## Mus musculus Protein-glutamine gamma-glutamyltransferase 4 (Tgm4) [Q8BZH1]

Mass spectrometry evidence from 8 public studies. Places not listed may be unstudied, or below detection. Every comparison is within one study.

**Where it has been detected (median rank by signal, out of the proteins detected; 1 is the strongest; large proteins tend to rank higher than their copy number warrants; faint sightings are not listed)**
* prostate [no. 8 of 3100 (2 studies, 3 to 12)]
* seminal vesicle fluid [no. 90 of 530 (2 studies, 13 to 170)]
* urine [no. 190 of 1200 (2 studies, 77 to 290)]
* hippocampus [no. 4700 of 6700 (1 study)]

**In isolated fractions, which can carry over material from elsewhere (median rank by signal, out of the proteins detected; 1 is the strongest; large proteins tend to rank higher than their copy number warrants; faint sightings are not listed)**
* prostate dorsolateral lobe, extracellular matrix [no. 86 of 1200 (1 study)]